Arabidopsis thaliana TSO2 – Ribonucleoside-diphosphate reductase small chain C

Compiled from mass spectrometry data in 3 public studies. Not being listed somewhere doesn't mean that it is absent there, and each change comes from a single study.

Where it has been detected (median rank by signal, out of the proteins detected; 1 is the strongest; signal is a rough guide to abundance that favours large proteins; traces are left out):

* seedling: rank 3000 of 5500 (2 studies, 2900 to 3100)

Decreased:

* Arabidopsis thaliana Col-0 plants; carbon starvation vs control with carbon: 8.6× (n=4)
* Arabidopsis thaliana Col-0 plants; nitrogen starvation vs control with nitrogen: 2.9× (n=4)
* Arabidopsis thaliana plants; carbon starvation vs control with carbon, in atg5 knockout: 19× (n=4)
* Arabidopsis thaliana plants; nitrogen starvation vs control with nitrogen, in atg5 knockout: 2.3× (n=4); this study has 2 more such comparisons